== Urinary metabolites three weeks before death compared with more than three months before death in lung cancer patients ==

Untargeted LC-MS profiling was run on random urine samples from people with advanced lung cancer in palliative care, with each sample dated retrospectively relative to the patient's death. Here, urine taken roughly three weeks before death is set against urine from patients who survived more than twelve weeks after sampling. Each patient contributes a single sample.

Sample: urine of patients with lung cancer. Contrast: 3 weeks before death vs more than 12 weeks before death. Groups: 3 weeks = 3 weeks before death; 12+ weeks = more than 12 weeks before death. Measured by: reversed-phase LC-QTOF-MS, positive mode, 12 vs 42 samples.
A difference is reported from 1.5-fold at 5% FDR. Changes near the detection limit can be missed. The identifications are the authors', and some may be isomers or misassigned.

Of 231 compounds tested, 3 were higher and 1 lower in “3 weeks” than in “12+ weeks”.

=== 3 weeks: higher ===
metabolite	fold_change	consistent_replicates
Creatine	2.8x	9/12
Dihydrouracil	2.6x	9/12
Xanthine	1.7x	10/12

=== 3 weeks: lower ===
name	fold_change	consistent_replicates
Caffeine	3.8x	9/12

Lower caffeine points to reduced intake of coffee or tea as patients decline, while creatine rises, in line with muscle breakdown. The comparison is between different individuals, so diet and medication differ between groups.